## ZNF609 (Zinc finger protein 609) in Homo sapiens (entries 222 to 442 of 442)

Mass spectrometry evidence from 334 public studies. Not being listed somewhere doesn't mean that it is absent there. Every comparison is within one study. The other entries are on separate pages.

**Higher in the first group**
* day 4 of differentiation vs day 0 iPSCs [human Ff-I01 iPSCs differentiated into hepatocyte-like cells in 2D culture]: 1.5x (n=2)
* CD44 siRNA knockdown vs control [human MDA-MB-468 breast cancer cells]: 1.3x (n=3)
* 500 nM decitabine vs untreated [human SKOV3-IP1 ovarian cancer cells]: 1.9x (n=3)

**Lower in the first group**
* CR-1-31-B (10 nM, 36 h) vs DMSO [human A375 melanoma cells]: 1.8x (n=4)
* BRAF-inhibitor-resistant A375R vs parental A375, both DMSO-treated [BRAF-inhibitor-resistant human A375R melanoma cells selected with PLX4032 vs human A375 melanoma cells]: 1.8x (n=4)
* osteogenic induction for 14 days vs growth medium (day 0), mock control cells [human ASC/TERT1 adipose-derived mesenchymal stem cells carrying an empty vector]: 2.2x (n=3)
* osteogenic induction for 14 days vs growth medium (day 0), control shRNA cells [human ASC/TERT1 adipose-derived mesenchymal stem cells carrying a control shRNA vector]: 2x (n=3)
* prototypic OROV BeAn infection vs mock [brain organoids derived from human induced pluripotent stem cells]: 1.7x (n=3)
* SARS-CoV-2 infection (24 h) vs mock [human Calu-3 cells]: 1.4x (n=3)
* differentiated cells vs stem cells [differentiated epithelial cells of human colon organoids grown in vitro vs stem cells of human colon organoids grown in vitro]: 1.6x (n=3)
* MG132 vs DMSO in complete medium [human HEK293T cells]: 1.7x (n=4)
* MG132 vs DMSO in cysteine-free medium [human HEK293T cells]: 1.7x (n=4)
* MLN4924 vs DMSO in cysteine-free medium [human HEK293T cells]: 1.6x (n=4)
* 14 days on 3D PDMS scaffolds vs day 0 [CD34-positive hematopoietic stem cells from mobilized peripheral blood of healthy donors, expanded in vitro]: 2x (n=4)
* Torin2 (24 h) vs DMSO [human HMC3 microglial cells]: 2.2x (n=3)
* PSTK knockout vs wild type, both treated with BSO [human HT-1080 cells]: quantified only in wild type + BSO (n=5)
* Inflachromene (5 days) vs untreated [proliferative early-passage human IMR90 lung fibroblasts]: 1.5x (n=3)
* ATG12 knockout vs wild type [day-12 induced neurons derived from human H9 embryonic stem cells]: 1.3x (n=3)
* day 7 of neuronal induction vs undifferentiated iPSCs [human iPSC-derived cells carrying doxycycline-inducible NGN2, cultured feeder-free]: 1.5x (n=3)
* day 14 of neuronal induction vs undifferentiated iPSCs [human iPSC-derived cells carrying doxycycline-inducible NGN2, cultured feeder-free]: 2.1x (n=3)
* day 13 of differentiation vs day 0 iPSCs [human Ff-I01 iPSCs differentiated into hepatocyte-like cells in 2D culture]: 1.5x (n=3)
* day 17 of differentiation vs day 0 iPSCs [human Ff-I01 iPSCs differentiated into hepatocyte-like cells in 2D culture]: 2.6x (n=2)
* day 21 of differentiation vs day 0 iPSCs [human Ff-I01 iPSCs differentiated into hepatocyte-like cells in 2D culture]: 1.8x (n=3)
* heat shock (0 h recovery) vs mock shock [NP-40-soluble proteins of human K562 cells]: 1.4x (n=3)
* heat shock (1 h recovery) vs mock shock [NP-40-soluble proteins of human K562 cells]: 1.4x (n=3)
* compound T (48 h) vs DMSO [human LNCaP cells]: 1.6x (n=3)
* STARD7 shRNA knockdown vs control shRNA [human MCF7 breast cancer cells]: 2.8x (n=3)
* palbociclib (7 days) vs DMSO, in serum-containing medium [human MDA-MB-231 breast cancer cells]: 1.6x (n=2)
* palbociclib (7 days) vs DMSO, serum-free medium for the last 24 h [human MDA-MB-231 breast cancer cells]: 1.6x (n=3)
* wheldone (1 µM, 24 h) vs DMSO [human OV231 ovarian cancer cells]: 1.5x (n=3)
* day 59 duct-like organoids vs day 13 pancreatic progenitors [pancreatic cells differentiated in vitro from human embryonic stem cell line HUES8]: 1.6x (n=3)
* 5 uM brequinar (24 h) vs DMSO [human PaTu-8988T pancreatic cancer cells]: 1.4x (n=3)
* day 18 vs day 0 of neuronal induction, 2D culture [human ReNcell neural stem cells differentiated into neurons]: 1.5x (n=2)
* 10 µM TBBPA vs DMSO (8 days) [in vitro differentiated human SGBS adipocytes]: 1.9x (n=4)
* FT671 vs DMSO, undifferentiated [human SH-SY5Y neuroblastoma cells]: 2.9x (n=3)
* temozolomide for 3 days vs untreated [human U251 glioblastoma cells under continuous temozolomide treatment]: 1.5x (n=5)
* temozolomide for 6 days vs untreated [human U251 glioblastoma cells under continuous temozolomide treatment]: 1.8x (n=5)
* temozolomide for 10 days vs untreated [human U251 glioblastoma cells under continuous temozolomide treatment]: 1.7x (n=5)
* temozolomide for 21 days vs untreated [human U251 glioblastoma cells under continuous temozolomide treatment]: 1.6x (n=5)
* DON vs untreated [human U937 promonocytic cells]: 1.5x (n=3)
* DON plus prostratin vs untreated [human U937 promonocytic cells]: 1.6x (n=3)
* etoposide-resistant WERI-ETOR vs parental WERI-RB1 [human WERI-RB1 retinoblastoma cells]: 1.6x (n=5)

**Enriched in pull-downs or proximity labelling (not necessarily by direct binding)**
* N-terminal miniTurbo-SOX10 pull-down vs NLS-miniTurbo control [streptavidin pull-downs of biotinylated proteins from human A375 melanoma cells expressing miniTurbo-tagged SOX10 vs streptavidin pull-downs of biotinylated proteins from human A375 melanoma cells expressing nuclear-localized miniTurbo]: 9.2x (n=3)
* BRD9-TurboID vs mCherry-TurboID control [streptavidin pull-downs of biotinylated proteins from human A549 cells expressing BRD9-TurboID vs streptavidin pull-downs of biotinylated proteins from human A549 cells expressing mCherry-TurboID]: 3.3x (n=3)
* XIST RNA FISH+ labeling vs control [streptavidin pull-downs of biotinylated proteins from fixed human cultured cells]: quantified only in XIST FISH+ (n=3)
* BirA*-GR pull-down vs BirA* alone, both with dexamethasone [BioID streptavidin pull-downs of BirA*-GR from human Flp-In T-REx 293 cells vs streptavidin pull-downs of BirA* control from human Flp-In T-REx 293 cells]: 14x (n=2)
* BirA*-CAPAM pull-down vs BirA* alone [streptavidin BioID pull-downs from human HEK293 T-REx Flp-In cells]: 11x (n=3)
* BirA*-CAPAM pull-down vs NLS-BirA* [streptavidin BioID pull-downs from human HEK293 T-REx Flp-In cells]: 4.3x (n=3)
* TurboID-PARP7 pull-down vs parental cells without TurboID [streptavidin pull-downs of biotinylated proteins from human HAP1 cells]: 40x (n=3)
* HDAC1-FLAG pull-down vs control pull-down [anti-FLAG pull-downs from human HAP1 cells]: 26x (n=3)
* anti-IGF2BP3 pull-down vs control IgG, DMSO vehicle [anti-IGF2BP3 or control IgG immunoprecipitates from human HCT116 cells]: 170x (n=3)
* anti-IGF2BP3 pull-down vs control IgG, tunicamycin [anti-IGF2BP3 or control IgG immunoprecipitates from human HCT116 cells]: 200x (n=3)
* anti-IGF2BP3 pull-down with RNase wash vs control IgG, DMSO vehicle [anti-IGF2BP3 or control IgG immunoprecipitates from human HCT116 cells]: 220x (n=3)
* TurboID-TTC5 pull-down vs untagged cells, both DMSO [streptavidin pull-downs of biotinylated proteins from human Flp-In T-REx HEK293 cells]: 2.2x (n=2)
* INTS10 pull-down vs GFP control [tandem affinity purifications from human HEK Flp-In cells]: quantified only in INTS10 bait (n=4)
* INTS13 C-terminal deletion pull-down vs GFP control, glucose starvation [tandem affinity purifications from human HEK Flp-In cells]: 1100x (n=4)
* INTS13 C-terminal deletion pull-down vs GFP control, EGF stimulation [tandem affinity purifications from human HEK Flp-In cells]: 870x (n=4)
* INTS13 C-terminal deletion pull-down vs GFP control, heat stress [tandem affinity purifications from human HEK Flp-In cells]: 1900x (n=4)
* BirA*Flag-tLT330 pull-down vs BirA*Flag alone [streptavidin pull-downs from human HEK293 cells]: 3.4x (n=3)
* HDAC1-BirA* pull-down vs BirA*-NLS [streptavidin pull-downs from human HEK293T cells transiently expressing BirA* fusion proteins]: 6.1x (n=3)
* BioID-Myc-EYA4 pull-down vs BioID-Myc alone [streptavidin pull-downs of biotinylated proteins from human HEK293T cells expressing BioID-Myc constructs]: 20x (n=4)
* TRMT112-BirA* pull-down vs eGFP-BirA* [BioID streptavidin pull-downs from human HEK293T cells]: 2.6x (n=5)
* NRF2 E79Q miniTurbo pull-down vs NLS-miniTurbo control [streptavidin pull-downs of biotinylated proteins from human HEK293T cells expressing miniTurbo fusions]: quantified only in NRF2 E79Q (n=3)
* ZNF746 miniTurbo pull-down (DMSO) vs NLS-miniTurbo control [streptavidin pull-downs of biotinylated proteins from human HEK293T cells expressing miniTurbo fusions]: quantified only in ZNF746 DMSO (n=3)
* probe BG135 pull-down vs control beads [streptavidin bead pull-downs from lysate of human INA-6 myeloma cells]: 4x (n=3)
* probe BG137 pull-down vs control beads [streptavidin bead pull-downs from lysate of human INA-6 myeloma cells]: 7x (n=3)
* probe BG138 pull-down vs control beads [streptavidin bead pull-downs from lysate of human INA-6 myeloma cells]: 4.2x (n=3)
* AS25 monobody pull-down vs HA4 Y87A control monobody pull-down [streptavidin pull-downs with biotinylated monobodies from human K562 cell lysate]: 10x (n=3)
* D-DAM21 pull-down vs L-DAM21 pull-down [streptavidin pull-downs with biotinylated monobodies from human K562 cell lysate]: 3.9x (n=3)
* IRF9-TurboID vs TurboID-GFP, both with IFN-α2 for 120 min [streptavidin pull-downs of biotinylated proteins from human MRC-5/hTERT lung fibroblasts expressing TurboID fusions]: quantified only in IRF9 120 min (n=3)
* CXXC1 pull-down vs IgG control [anti-IgG, anti-CXXC1 and anti-SETD1 immunoprecipitations from human multiple myeloma cells]: quantified only in CXXC1 IP (n=4)
* EVI1 IP vs IgG IP, in 4x PLDLS cells [anti-EVI1 immunoprecipitates from nuclear lysates of human MUTZ3 cells vs IgG control immunoprecipitates from nuclear lysates of human MUTZ3 cells]: quantified only in EVI1 IP PLDLS (n=3)
* C/EBPα p42-BirA vs BirA alone [neutravidin pull-downs of biotinylated proteins from human NB4 cells expressing BirA ligase]: 18x (n=8)
* C/EBPα p30-BirA vs BirA alone [neutravidin pull-downs of biotinylated proteins from human NB4 cells expressing BirA ligase]: 5.4x (n=4)
* Flag-Tet2CD pull-down vs empty vector pull-down [anti-FLAG pull-downs from human SW620 colon cancer cells]: quantified only in SW620 Tet2CD (n=3, technical repeats)
* anti-CDK8 pull-down vs control IgG [immunoprecipitates from human TEX cells]: quantified only in CDK8 DMSO (n=3)
* TurboID-PML wild type vs TurboID alone [streptavidin pull-downs from human U2OS cell lines stably expressing TurboID constructs]: 140x (n=3)
* TurboID-PML 3MAS mutant vs TurboID alone [streptavidin pull-downs from human U2OS cell lines stably expressing TurboID constructs]: 370x (n=3)
* TurboID-PML wild type vs TurboID alone, both with arsenic trioxide [streptavidin pull-downs from human U2OS cell lines stably expressing TurboID constructs]: quantified only in PML WT ATO (n=3)
* myc-BirA*-TLE1 proximity labelling vs myc-BirA* alone [streptavidin pull-downs from human U2OS cells expressing myc-BirA* constructs]: 50x (n=2)
* myc-BirA*-TLE3 proximity labelling vs myc-BirA* alone [streptavidin pull-downs from human U2OS cells expressing myc-BirA* constructs]: 60x (n=2)

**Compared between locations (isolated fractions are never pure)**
* nucleus vs cytosol, resting cells [Homo sapiens CD4+ T cells]: 1.7x higher (n=3)
* fibroblasts vs iPSCs [Homo sapiens]: 2.2x lower (n=3)
* foreskin fibroblasts vs H9 embryonic stem cells [Homo sapiens]: 1.6x lower (n=3)
* foreskin fibroblasts vs HS980 embryonic stem cells [Homo sapiens]: 1.5x lower (n=3)
* nuclear vs cytoplasmic fraction, mock-infected [Homo sapiens foreskin fibroblasts]: quantified only in Nucleus mock (n=3)
* nuclear fraction vs cytoplasmic fraction [Homo sapiens HEK293F cells]: quantified only in nucleus input (n=4)
* nucleus vs whole cell input [human neural stem cells]: 2.5x higher (n=4)
* nucleus vs cytosol [human neural stem cells]: 2.9x higher (n=4)

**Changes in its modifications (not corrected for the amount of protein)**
* K1319 acetylation (O15014): KANSL2 knockout vs wild type [human JJN3 multiple myeloma cells]: 1.3x higher (n=4)
* K157 acetylation (O15014): MS-275 (3 µM, 6 h) vs untreated [human HAP1 cells]: 1.8x higher (n=3)
* K157 acetylation (O15014): MS-275 (3 µM, 24 h) vs untreated [human HAP1 cells]: 4.1x higher (n=3)
* K651 acetylation (O15014): MS-275 (3 µM, 6 h) vs untreated [human HAP1 cells]: 2.3x higher (n=3)
* K651 acetylation (O15014): MS-275 (3 µM, 24 h) vs untreated [human HAP1 cells]: 6.1x higher (n=3)
* K651 acetylation (O15014): HDAC2 knockout with catalytically inactive HDAC2 vs wild type [human HAP1 cells]: 1.9x higher (n=3)
* K749 acetylation (O15014): MS-275 (3 µM, 24 h) vs untreated [human HAP1 cells]: 1.4x higher (n=3)
* S1055 phosphorylation (O15014): 10% serum (10 min) vs untreated [human HaCaT cells]: 2.8x lower (n=4)
* S1055 phosphorylation (O15014): Salmonella infection (30 min) vs uninfected [human HCT116 cells]: 1.8x lower (n=3)
* S1055 phosphorylation (O15014): Salmonella infection for 2 h vs 30 min [human HCT116 cells]: 1.7x higher (n=3)
* S1055 phosphorylation (O15014): activation for 18 h vs unstimulated [human Jurkat T cells]: 1.6x lower (n=3)
* S1055 phosphorylation (O15014): MRTX1257 (24 h) vs DMSO [human MIA PaCa-2 pancreatic cancer cells]: 1.5x higher (n=4)
* S1055 phosphorylation (O15014): cisplatin for 24 h vs untreated, V5 control cells [human OVCAR5 ovarian cancer cells]: 2.3x lower (n=4)
* S1055 phosphorylation (O15014): cisplatin for 24 h vs untreated, V5-CT45 cells [human OVCAR5 ovarian cancer cells]: 3.9x lower (n=4)
* S1055 phosphorylation (O15014): vvDD-IL2 vaccinia virus infection vs mock [human PANC-1 pancreatic carcinoma cells]: 1.6x lower (n=4)
* S1055 phosphorylation (O15014): 1Ins analog (10 nM, 15 min) vs unstimulated [human SH-SY5Y neuroblastoma cells, serum-starved for 4 h]: 1.8x higher (n=6)
* S1055 phosphorylation (O15014): 4 days vs 0 min of differentiation [human pluripotent stem cells differentiating into cerebral organoids]: 1.3x lower (n=4)
* S1055 phosphorylation (O15014): additional 10% serum (10 min) vs untreated [human SU-DHL-4 cells]: 1.5x lower (n=4)
* S1055 phosphorylation (O15014): MRTX1257 (72 h) vs DMSO [human SW837 colorectal cancer cells]: 1.6x lower (n=4)
* S1285 phosphorylation (O15014): 30 min anti-IgM stimulation vs unstimulated, both with DMSO solvent [human BL-2 Burkitt lymphoma cells]: 1.6x lower (n=2)
* S1285 phosphorylation (O15014): vvDD-IL2 vaccinia virus infection vs mock [human PANC-1 pancreatic carcinoma cells]: 2x lower (n=4)
* S1285 phosphorylation (O15014): copanlisib plus subasumstat (24 h) vs vehicle control (24 h) [human pancreatic ductal adenocarcinoma cells]: 2.2x higher (n=3)
* S1313 phosphorylation (O15014): vvDD-IL2 vaccinia virus infection vs mock [human PANC-1 pancreatic carcinoma cells]: 1.5x lower (n=4)
* S1313 phosphorylation (O15014): okadaic acid vs untreated [human retinal pigment epithelial cells]: 1.4x lower (n=3)
* S1313 phosphorylation (O15014): 8 days vs 0 min of differentiation [human pluripotent stem cells differentiating into cerebral organoids]: 1.5x higher (n=4)
* S252 phosphorylation (O15014): SCF (8 min) vs untreated [human skin-derived mast cells cultured from skin]: quantified only in SCF 8 min (n=3)
* S252 phosphorylation (O15014): SCF (8 min) vs untreated [human skin-derived mast cells cultured from foreskin tissue]: quantified only in SCF 8 min (n=3)
* S358 phosphorylation (O15014): 10% serum (10 min) vs untreated [human cardiac myocytes (HCM) in culture]: 1.6x lower (n=4)
* S358 phosphorylation (O15014): DYRK1B-SFB overexpression (doxycycline, 36 h) vs DYRK1B control line [human RPE1 epithelial cells]: 1.9x higher (n=2)
* S358 phosphorylation (O15014): DYRK1A(WT)-SFB overexpression vs parental [human RPE-1 retinal pigment epithelial cells]: 2.4x higher (n=4)
* S358 phosphorylation (O15014): kinase-dead DYRK1A(K188R)-SFB vs wild-type DYRK1A-SFB overexpression [human RPE-1 retinal pigment epithelial cells]: 2.5x lower (n=4)
* S379 phosphorylation (O15014): 10% serum (10 min) vs untreated [human cardiac myocytes (HCM) in culture]: 6.9x higher (n=4)
* S379 phosphorylation (O15014): copanlisib (24 h) vs vehicle control (24 h) [human pancreatic ductal adenocarcinoma cells]: 2.1x higher (n=3)
* S379 phosphorylation (O15014): copanlisib plus subasumstat (24 h) vs vehicle control (24 h) [human pancreatic ductal adenocarcinoma cells]: 2x higher (n=3)
* S379 phosphorylation (O15014): DYRK1B-SFB overexpression (doxycycline, 36 h) vs DYRK1B control line [human RPE1 epithelial cells]: 6.1x higher (n=2)
* S392 phosphorylation (O15014): 10% serum (10 min) vs untreated [human HaCaT cells]: 6.1x higher (n=4)
* S413 phosphorylation (O15014): HBSS starvation (1 h) vs fed DMEM [human A549 cells]: 2.4x higher (n=6)
* S413 phosphorylation (O15014): 30 min anti-IgM stimulation vs unstimulated, both with DMSO solvent [human BL-2 Burkitt lymphoma cells]: 2.3x higher (n=2)
* S413 phosphorylation (O15014): 10% serum (10 min) vs untreated [human BT-474 cells]: 3.3x higher (n=4)
* S413 phosphorylation (O15014): 10% serum (10 min) vs untreated [human cardiac myocytes (HCM) in culture]: 2.4x higher (n=4)
* S413 phosphorylation (O15014): 10% serum (10 min) vs untreated [human DLD-1 cells]: 2.9x higher (n=4)
* S413 phosphorylation (O15014): MRTX1257 (24 h) vs DMSO [human NCI-H358 lung cancer cells]: 2x lower (n=4)
* S413 phosphorylation (O15014): 10% serum (10 min) vs untreated [human HaCaT cells]: 6x higher (n=4)
* S413 phosphorylation (O15014): 10% serum (10 min) vs untreated [human ML-1 cells]: 1.9x higher (n=4)
* S413 phosphorylation (O15014): 2 µM rosiglitazone vs solvent control [differentiated human SGBS adipocytes at day 12]: 2.8x higher (n=4)
* S413 phosphorylation (O15014): LB-100 (4 µM, 12 h) vs untreated [human SW-480 colorectal adenocarcinoma cells]: 1.6x higher (n=4)
* S433 phosphorylation (O15014): 10% serum (10 min) vs untreated [human BT-474 cells]: 13x lower (n=4)
* S433 phosphorylation (O15014): 10% serum (10 min) vs untreated [human DLD-1 cells]: 12x lower (n=4)
* S433 phosphorylation (O15014): 10% serum (10 min) vs untreated [human HaCaT cells]: 7.4x lower (n=4)
* S433 phosphorylation (O15014): vvDD-IL2 vaccinia virus infection vs mock [human PANC-1 pancreatic carcinoma cells]: 1.6x lower (n=4)
* S446 phosphorylation (O15014): vvDD-IL2 vaccinia virus infection vs mock [human PANC-1 pancreatic carcinoma cells]: 1.4x higher (n=4)
* S452 phosphorylation (O15014): HBSS starvation (1 h) vs fed DMEM [human A549 cells]: 1.5x lower (n=6)
* S467 phosphorylation (O15014): 10% serum (10 min) vs untreated [human cardiac myocytes (HCM) in culture]: 2.1x higher (n=4)
* S467 phosphorylation (O15014): 10% serum (10 min) vs untreated [human DLD-1 cells]: 1.9x higher (n=4)
* S467 phosphorylation (O15014): 10% serum (10 min) vs untreated [human HaCaT cells]: 3x higher (n=4)
* S467 phosphorylation (O15014): MK2206 Akt inhibitor vs DMSO, both with IGF1 [human HEK293 cells]: 1.8x lower (n=3)
* S467 phosphorylation (O15014): 10% serum (10 min) vs untreated [human HepG2 cells]: 2.1x higher (n=4)
* S467 phosphorylation (O15014): 10% serum (10 min) vs untreated [human MIA PaCa-2 cells]: 2.2x higher (n=4)
* S467 phosphorylation (O15014): 10% serum (10 min) vs untreated [human ML-1 cells]: 1.9x higher (n=4)
* S467 phosphorylation (O15014): insulin (10 nM, 15 min) vs unstimulated [human SH-SY5Y neuroblastoma cells, serum-starved for 4 h]: 6.4x higher (n=5)
* S467 phosphorylation (O15014): IGF-1 (10 nM, 15 min) vs unstimulated [human SH-SY5Y neuroblastoma cells, serum-starved for 4 h]: 6.4x higher (n=6)
* S467 phosphorylation (O15014): 1Ins analog (10 nM, 15 min) vs unstimulated [human SH-SY5Y neuroblastoma cells, serum-starved for 4 h]: 6.8x higher (n=6)
* S467 phosphorylation (O15014): SCF (8 min) vs untreated [human skin-derived mast cells cultured from skin]: 3x higher (n=3)
* S467 phosphorylation (O15014): SCF (30 min) vs untreated [human skin-derived mast cells cultured from skin]: 2.7x higher (n=3)
* S467 phosphorylation (O15014): SCF (8 min) vs untreated [human skin-derived mast cells cultured from foreskin tissue]: 3x higher (n=3)
* S467 phosphorylation (O15014): SCF (30 min) vs untreated [human skin-derived mast cells cultured from foreskin tissue]: 2.7x higher (n=3)
* S467 phosphorylation (O15014): 4 days vs 0 min of differentiation [human pluripotent stem cells differentiating into cerebral organoids]: 1.4x higher (n=4)
* S467 phosphorylation (O15014): 8 days vs 0 min of differentiation [human pluripotent stem cells differentiating into cerebral organoids]: 2x higher (n=4)
* S467 phosphorylation (O15014): additional 10% serum (10 min) vs untreated [human SU-DHL-4 cells]: 1.5x higher (n=4)
* S470 phosphorylation (O15014): cisplatin for 24 h vs untreated, V5 control cells [human OVCAR5 ovarian cancer cells]: 1.7x higher (n=4)
* S470 phosphorylation (O15014): cisplatin for 24 h vs untreated, V5-CT45 cells [human OVCAR5 ovarian cancer cells]: 1.9x higher (n=4)
* S470 phosphorylation (O15014): vvDD-IL2 vaccinia virus infection vs mock [human PANC-1 pancreatic carcinoma cells]: 1.4x higher (n=4)
* S470 phosphorylation (O15014): additional 10% serum (10 min) vs untreated [human SU-DHL-4 cells]: 2.9x higher (n=4)
* S491 phosphorylation (O15014): 10% serum (10 min) vs untreated [human BT-474 cells]: 3.3x lower (n=4)
* S491 phosphorylation (O15014): 10% serum (10 min) vs untreated [human cardiac myocytes (HCM) in culture]: 2.8x lower (n=4)
* S491 phosphorylation (O15014): vvDD-IL2 vaccinia virus infection vs mock [human PANC-1 pancreatic carcinoma cells]: 1.7x lower (n=4)
* S560 phosphorylation (O15014): cisplatin for 24 h vs untreated, V5 control cells [human OVCAR5 ovarian cancer cells]: 1.6x lower (n=4)
* S560 phosphorylation (O15014): cisplatin for 24 h vs untreated, V5-CT45 cells [human OVCAR5 ovarian cancer cells]: 2.7x lower (n=4)
* S560 phosphorylation (O15014): USP7 inhibitor (2 h) vs untreated [human retinal pigment epithelial cells]: 1.7x lower (n=3)
* S560 phosphorylation (O15014): USP7 inhibitor (4 h) vs untreated [human retinal pigment epithelial cells]: 1.8x lower (n=2)
* S560 phosphorylation (O15014): okadaic acid vs untreated [human retinal pigment epithelial cells]: 1.6x lower (n=3)
* S560 phosphorylation (O15014): 8 days vs 0 min of differentiation [human pluripotent stem cells differentiating into cerebral organoids]: 1.3x higher (n=4)
* S576 phosphorylation (O15014): orthochromatic stage vs polychromatophilic stage [FACS-sorted erythroid cells from in vitro differentiation of human CD34+ hematopoietic stem and progenitor cells]: 3.3x lower (n=4)
* S576 phosphorylation (O15014): MRTX1257 (24 h) vs DMSO [human NCI-H358 lung cancer cells]: 1.5x higher (n=4)
* S576 phosphorylation (O15014): DYRK1B-SFB overexpression (doxycycline, 36 h) vs DYRK1B control line [human RPE1 epithelial cells]: 1.6x higher (n=2)
* S576 phosphorylation (O15014): kinase-dead DYRK1A(K188R)-SFB vs wild-type DYRK1A-SFB overexpression [human RPE-1 retinal pigment epithelial cells]: 1.4x lower (n=4)
* S576 phosphorylation (O15014): 2 µM rosiglitazone vs solvent control [differentiated human SGBS adipocytes at day 12]: quantified only in rosiglitazone (n=4)
* S576 phosphorylation (O15014): differentiated adipocytes (solvent) vs preadipocytes [differentiated human SGBS adipocytes at day 12 vs human SGBS preadipocytes]: quantified only in preadipocytes (n=4)
* S576 phosphorylation (O15014): 8 days vs 0 min of differentiation [human pluripotent stem cells differentiating into cerebral organoids]: 1.4x higher (n=4)
* S578 phosphorylation (O15014): orthochromatic stage vs polychromatophilic stage [FACS-sorted erythroid cells from in vitro differentiation of human CD34+ hematopoietic stem and progenitor cells]: 3.4x lower (n=4)
* S578 phosphorylation (O15014): 10 µM L41 (72 h) vs untreated [human U251 glioblastoma cells]: 1.6x lower (n=4)
* S620 phosphorylation (O15014): copanlisib plus subasumstat (24 h) vs vehicle control (24 h) [human pancreatic ductal adenocarcinoma cells]: 1.5x higher (n=3)
* S743 phosphorylation (O15014): 10% serum (10 min) vs untreated [human MIA PaCa-2 cells]: 5.1x lower (n=4)
* S743 phosphorylation (O15014): vvDD-IL2 vaccinia virus infection vs mock [human PANC-1 pancreatic carcinoma cells]: 1.3x lower (n=4)
* S758 phosphorylation (O15014): 10% serum (10 min) vs untreated [human cardiac myocytes (HCM) in culture]: 1.6x lower (n=4)
* S758 phosphorylation (O15014): activation for 6 h vs unstimulated [human Jurkat T cells]: 1.8x lower (n=3)
* S758 phosphorylation (O15014): vvDD-IL2 vaccinia virus infection vs mock [human PANC-1 pancreatic carcinoma cells]: 1.8x lower (n=4)
* S758 phosphorylation (O15014): 2 µM rosiglitazone vs solvent control [differentiated human SGBS adipocytes at day 12]: 1.6x lower (n=4)
* S758 phosphorylation (O15014): differentiated adipocytes (solvent) vs preadipocytes [differentiated human SGBS adipocytes at day 12 vs human SGBS preadipocytes]: 1.8x higher (n=4)
* S804 phosphorylation (O15014): 30 min anti-IgM stimulation vs unstimulated, both with DMSO solvent [human BL-2 Burkitt lymphoma cells]: 1.6x lower (n=2)
* S804 phosphorylation (O15014): MRTX1257 (24 h) vs DMSO [human NCI-H358 lung cancer cells]: 1.6x higher (n=4)
* S804 phosphorylation (O15014): cisplatin for 24 h vs untreated, V5 control cells [human OVCAR5 ovarian cancer cells]: quantified only in V5 untreated (n=4)
* S804 phosphorylation (O15014): vvDD-IL2 vaccinia virus infection vs mock [human PANC-1 pancreatic carcinoma cells]: 1.4x lower (n=4)
* S804 phosphorylation (O15014): okadaic acid vs untreated [human retinal pigment epithelial cells]: 1.7x higher (n=3)
* S804 phosphorylation (O15014): 4 days vs 0 min of differentiation [human pluripotent stem cells differentiating into cerebral organoids]: 1.5x higher (n=4)
* S804 phosphorylation (O15014): 8 days vs 0 min of differentiation [human pluripotent stem cells differentiating into cerebral organoids]: 1.6x higher (n=4)
* S804 phosphorylation (O15014): ionizing irradiation vs untreated, RNA-Bee lysis [human U2OS osteosarcoma cells]: 1.6x lower (n=3)
* S842 phosphorylation (O15014): additional 10% serum (10 min) vs untreated [human SU-DHL-4 cells]: 35x higher (n=4)
* S842 phosphorylation (O15014): LB-100 (4 µM, 12 h) vs untreated [human SW-480 colorectal adenocarcinoma cells]: 1.7x lower (n=4)
* S846 and/or S849 phosphorylation (O15014): kinase-dead DYRK1A(K188R)-SFB vs wild-type DYRK1A-SFB overexpression [human RPE-1 retinal pigment epithelial cells]: 1.8x lower (n=4)
* S849 phosphorylation (O15014): LB-100 (4 µM, 12 h) vs untreated [human SW-480 colorectal adenocarcinoma cells]: 1.7x lower (n=4)
* T1057 phosphorylation (O15014): vvDD-IL2 vaccinia virus infection vs mock [human PANC-1 pancreatic carcinoma cells]: 1.4x lower (n=4)
* T1057 phosphorylation (O15014): MRTX1257 (72 h) vs DMSO [human SW837 colorectal cancer cells]: 1.6x lower (n=4)
* T1315 phosphorylation (O15014): 8 days vs 0 min of differentiation [human pluripotent stem cells differentiating into cerebral organoids]: 1.6x higher (n=4)
* T381 phosphorylation (O15014): glucagon vs vehicle [human hepatocellular carcinoma cells, phosphopeptide-enriched]: quantified only in glucagon (n=4)
* T381 phosphorylation (O15014): DYRK1B-SFB overexpression (doxycycline, 36 h) vs DYRK1B control line [human RPE1 epithelial cells]: 9.2x higher (n=2)
* T381 phosphorylation (O15014): DYRK1A(WT)-SFB overexpression vs parental [human RPE-1 retinal pigment epithelial cells]: 6.9x higher (n=4)
* T381 phosphorylation (O15014): kinase-dead DYRK1A(K188R)-SFB vs wild-type DYRK1A-SFB overexpression [human RPE-1 retinal pigment epithelial cells]: 7.3x lower (n=4)
* T472 phosphorylation (O15014): MK2206 Akt inhibitor vs DMSO, both with IGF1 [human HEK293 cells]: 2x lower (n=3)
* T722 phosphorylation (O15014): MRTX1257 (24 h) vs DMSO [human NCI-H358 lung cancer cells]: 1.8x lower (n=4)
* T746 phosphorylation (O15014): hypoxia and glucose deprivation vs normoxia and glucose-replete [human 5637 bladder cancer cells]: 3.2x lower (n=3)
* T746 phosphorylation (O15014): Salmonella infection (30 min) vs uninfected [human HCT116 cells]: 2.2x lower (n=3)
* T746 phosphorylation (O15014): Salmonella infection (2 h) vs uninfected [human HCT116 cells]: 1.9x lower (n=3)
* T746 phosphorylation (O15014): vvDD-IL2 vaccinia virus infection vs mock [human PANC-1 pancreatic carcinoma cells]: 1.6x lower (n=4)
* T746 phosphorylation (O15014): DYRK1B-SFB overexpression (doxycycline, 36 h) vs DYRK1B control line [human RPE1 epithelial cells]: 1.8x lower (n=2)
* T746 phosphorylation (O15014): DYRK1A(WT)-SFB overexpression vs parental [human RPE-1 retinal pigment epithelial cells]: 2x lower (n=4)
* T746 phosphorylation (O15014): kinase-dead DYRK1A(K188R)-SFB vs wild-type DYRK1A-SFB overexpression [human RPE-1 retinal pigment epithelial cells]: 2.6x higher (n=4)
* T746 phosphorylation (O15014): hypoxia and glucose deprivation vs normoxia and glucose-replete [human T24 bladder cancer cells]: 1.8x lower (n=3)
* T823 phosphorylation (O15014): 10% serum (10 min) vs untreated [human BT-474 cells]: 1.8x higher (n=4)
* T823 phosphorylation (O15014): 10% serum (10 min) vs untreated [human DLD-1 cells]: 1.9x higher (n=4)
* T823 phosphorylation (O15014): 10% serum (10 min) vs untreated [human MIA PaCa-2 cells]: 4.1x higher (n=4)
* T829 phosphorylation (O15014): 10% serum (10 min) vs untreated [human cardiac myocytes (HCM) in culture]: 2.9x higher (n=4)